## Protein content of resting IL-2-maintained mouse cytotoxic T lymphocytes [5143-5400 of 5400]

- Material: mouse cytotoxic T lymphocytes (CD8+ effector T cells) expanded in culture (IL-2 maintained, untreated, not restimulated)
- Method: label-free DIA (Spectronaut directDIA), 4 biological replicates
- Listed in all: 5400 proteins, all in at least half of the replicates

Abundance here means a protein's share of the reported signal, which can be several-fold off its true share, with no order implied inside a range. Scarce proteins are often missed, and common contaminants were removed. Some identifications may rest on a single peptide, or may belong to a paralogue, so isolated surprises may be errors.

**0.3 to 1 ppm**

| gene | protein id |
| --- | --- |
| Abcb6 | Q9DC29 |
| Abcb8 | Q9CXJ4 |
| Abhd10 | Q6PE15 |
| Acad11 | Q80XL6 |
| Anapc11 | Q9CPX9 |
| Ap4e1 | Q80V94 |
| Aptx | Q7TQC5 |
| Arid4a | F8VPQ2 |
| Arl4c | P61208 |
| Arl6 | O88848 |
| Asb3 | Q9WV72 |
| Atg13 | Q91YI1 |
| Atraid | Q6PGD0 |
| B4galt5 | Q9JMK0 |
| Bcl2l11 | O54918 |
| Bmx | P97504 |
| Brd9 | Q3UQU0 |
| Btbd1 | P58544 |
| C2cd2l | Q80X80 |
| Cenpf | E9Q3P4 |
| Cfap418 | Q3UJP5 |
| Chchd5 | Q9CQP3 |
| Clip2 | Q9Z0H8 |
| Cox7a2l | Q61387 |
| Crocc | Q8CJ40 |
| Cwc25 | Q9DBF7 |
| Cwf19l2 | Q8BG79 |
| Decr2 | Q9WV68 |
| Dedd | Q9Z1L3 |
| Egr1 | P08046 |
| Fam118a | Q91YN1 |
| Fgr | P14234 |
| Foxp4 | Q9DBY0 |
| Fuca2 | Q99KR8 |
| Gstcd | Q5RL51 |
| Hdac10 | Q6P3E7 |
| Hspa13 | Q8BM72 |
| Iba57 | Q8CAK1 |
| Ier5 | O89113 |
| Igfbp4 | P47879 |
| Il18r1 | Q61098 |
| Ino80c | Q8BHA0 |
| Kansl2 | Q8BQR4 |
| Khdc4 | Q3TCX3 |
| Lrrc14 | Q8VC16 |
| Maff | O54791 |
| Marcksl1 | P28667 |
| Mastl | Q8C0P0 |
| Mcrip2 | Q9CQB2 |
| Mospd2 | Q9CWP6 |
| Nfx1 | B1AY10 |
| Nopchap1 | Q9CX66 |
| Npat | Q8BMA5 |
| Optn | Q8K3K8 |
| Pdp1 | Q3UV70 |
| Pet117 | P0DJF2 |
| Pex12 | Q8VC48 |
| Pms2 | P54279 |
| Ptpmt1 | Q66GT5 |
| Q80X32 | Q80X32 |
| Q9CWU4 | Q9CWU4 |
| Raph1 | F2Z3U3 |
| Rint1 | Q8BZ36 |
| Rnpc3 | Q3UZ01 |
| Rrm2b | Q6PEE3 |
| Rusc1 | Q8BG26 |
| Rusf1 | Q91W34 |
| Serinc1 | Q9QZI8 |
| Ska3 | Q8C263 |
| Slc20a1 | Q61609 |
| Slc25a51 | Q5HZI9 |
| Slc30a5 | Q8R4H9 |
| Slc43a2 | Q8CGA3 |
| Smarca2 | Q6DIC0 |
| Specc1 | Q5SXY1 |
| Srxn1 | Q9D975 |
| Ssbp2 | Q9CYZ8 |
| Ssbp3 | Q9D032 |
| Stk38l | Q7TSE6 |
| Stx16 | Q8BVI5 |
| Stx17 | Q9D0I4 |
| Sun1 | Q9D666 |
| Tfap4 | Q9JIZ5 |
| Tjp2 | Q9Z0U1 |
| Tmc8 | Q7TN58 |
| Tmem126b | Q9D1R1 |
| Tnfsf11 | O35235 |
| Tnik | P83510 |
| Trappc14 | Q3UTZ3 |
| Triobp | Q99KW3 |
| Tti1 | Q91V83 |
| Txndc15 | Q6P6J9 |
| Ulbp1 | D2CKI9 |
| Urgcp | Q5NCI0 |
| Usb1 | Q91W78 |
| Vezf1 | Q5SXC4 |
| Yipf5 | Q9EQQ2 |
| Yipf6 | Q8BR70 |
| Zdhhc21 | Q9D270 |
| Zfp91 | Q62511 |
| Zgpat | Q8VDM1 |
| Zmiz2 | Q8CIE2 |
| Znf280c | Q6P3Y5 |
| Znf281 | Q99LI5 |
| Znf319 | Q9ERR8 |

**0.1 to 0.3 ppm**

| gene | accession |
| --- | --- |
| Abcg2 | Q7TMS5 |
| Abraxas1 | Q8BPZ8 |
| Acad10 | Q8K370 |
| Akap11 | E9Q777 |
| Ankrd11 | E9Q4F7 |
| Ankrd39 | Q9D2X0 |
| Antkmt | Q501J2 |
| Arhgap27 | A2AB59 |
| Arhgef9/Spata13/Arhgef4 | Q3UTH8 |
| Arsa | P50428 |
| As3mt | Q91WU5 |
| B4galt7 | Q8R087 |
| Bcl2a1 | Q07440 |
| Bcor | Q8CGN4 |
| Bicra | F8VPZ9 |
| Bnip3l | Q9Z2F7 |
| Bspry | Q80YW5 |
| Camlg | P49070 |
| Cd151 | O35566 |
| Cenpu | Q8C4M7 |
| Cep152 | A2AUM9 |
| Cep170b | Q80U49 |
| Chd3 | B1AR17 |
| Coq8b | Q566J8 |
| Dennd3 | A2RT67 |
| Dhdds | Q99KU1 |
| Dhrsx | Q8VBZ0 |
| Dop1a | Q8BL99 |
| Edrf1 | Q6GQV7 |
| Ephx1 | Q9D379 |
| Etv3 | Q8R4Z4 |
| Fez2 | Q6TYB5 |
| Filip1l | Q6P6L0 |
| Foxj3 | Q8BUR3 |
| Fscn1 | Q61553 |
| Fuom | Q8R2K1 |
| Gde1 | Q9JL56 |
| Gpr107 | Q8BUV8 |
| Gramd1b | Q80TI0 |
| Gtf3a | Q8VHT7 |
| Hax1 | O35387 |
| Hltf | Q6PCN7 |
| Il4r | P16382 |
| Ing1 | Q9QXV3 |
| Inip | Q3TXT3 |
| Itfg1 | Q99KW9 |
| Jmjd1c | Q69ZK6 |
| Kif3a/Kif3b | P28741 |
| Lta | P09225 |
| Map7 | O88735 |
| Mapk11 | Q9WUI1 |
| Mgarp | Q8VI64 |
| Mink1 | Q9JM52 |
| Mllt10 | O54826 |
| Mllt3 | A2AM29 |
| Mpg | Q04841 |
| Mpv17 | P19258 |
| Mrpl27 | Q99N92 |
| Msl1 | Q6PDM1 |
| Ncf2 | O70145 |
| Ndel1 | Q9ERR1 |
| Ndufaf5 | A2APY7 |
| Niban2 | Q8R1F1 |
| Nudt10/Nudt11/Nudt4 | P0C027 |
| Nufip1 | Q9QXX8 |
| P0C913 | P0C913 |
| P2ry14 | Q9ESG6 |
| Paat | Q9D2Q3 |
| Pacc1 | Q9D771 |
| Pars2 | Q8CFI5 |
| Paxx | Q8K0Y7 |
| Pear1 | Q8VIK5 |
| Pex13 | Q9D0K1 |
| Pex6 | Q99LC9 |
| Piezo1 | E2JF22 |
| Pik3c2a | Q61194 |
| Pik3r5 | Q5SW28 |
| Pot1 | Q91WC1 |
| Ppp1r13l | Q5I1X5 |
| Prl7c1 | Q9CRB5 |
| Prrc2b | Q7TPM1 |
| Q8BGC1 | Q8BGC1 |
| Q922M7 | Q922M7 |
| Rad17 | Q6NXW6 |
| Recql5 | Q8VID5 |
| Rfx7 | F8VPJ6 |
| Rinl | Q80UW3 |
| S1pr4 | Q9Z0L1 |
| Sec22a | Q8BH47 |
| Shfl | Q8CAK3 |
| Sirt5 | Q8K2C6 |
| Slc27a4 | Q91VE0 |
| Slc39a4 | Q78IQ7 |
| Smim26 | Q3V460 |
| Sorl1 | O88307 |
| Sp4 | Q62445 |
| Spag5 | Q7TME2 |
| Tab2 | Q99K90 |
| Tango6 | Q8C3S2 |
| Tpmt | O55060 |
| Trim24 | Q64127 |
| Tsen2 | Q6P7W5 |
| Twsg1 | Q9EP52 |
| Uck1 | P52623 |
| Ucp3/Ucp2 | P56501 |
| Vps33a | Q9D2N9 |
| Vps50 | Q8CI71 |
| Vwa8 | Q8CC88 |
| Xiap | Q60989 |
| Xpc | P51612 |
| Xxylt1 | Q3U4G3 |
| Yif1a | Q91XB7 |
| Zc3hav1l | Q8BFR1 |
| Zcchc4 | Q8BKW4 |
| Zdhhc15 | Q8BGJ0 |
| Zdhhc6 | Q9CPV7 |
| Zfp36 | P22893 |
| Zfp809 | G3X9G7 |
| Zmynd11 | Q8R5C8 |
| Znf346 | Q9R0B7 |
| Znf354c | Q571J5 |
| Znf683 | I7HJS4 |

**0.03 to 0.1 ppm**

| gene name | accession |
| --- | --- |
| Bad | Q61337 |
| Btbd9 | Q8C726 |
| Cep72 | Q9D3R3 |
| Cir1 | Q9DA19 |
| Eif2ak4 | Q9QZ05 |
| Esrra | O08580 |
| Gpsm3 | Q3U1Z5 |
| Hdac4 | Q6NZM9 |
| Il13 | P20109 |
| Kifbp | Q6ZPU9 |
| Maged2 | Q9ER67 |
| Melk | Q61846 |
| Mprip | P97434 |
| Otud7b | B2RUR8 |
| Panx1 | Q9JIP4 |
| Prkag2 | Q91WG5 |
| Q3TEI4 | Q3TEI4 |
| Rnf138 | Q9CQE0 |
| Shprh | Q7TPQ3 |
| St7 | Q99M96 |
| Tnrc6b | Q8BKI2 |
| Zbtb17 | Q60821 |
| Znf260/Znf146 | Q62513 |

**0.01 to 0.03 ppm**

| gene | protein id |
| --- | --- |
| Golim4 | Q8BXA1 |
| Gosr1 | O88630 |
| Pphln1 | Q8K2H1 |
| Pprc1 | Q6NZN1 |
| Spice1 | Q8C804 |
| Tnfsf9 | P41274 |

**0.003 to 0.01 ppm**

| symbol | accession |
| --- | --- |
| Ckm | P07310 |

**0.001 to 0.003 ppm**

| gene | accession |
| --- | --- |
| H2ac15 | Q8CGP7 |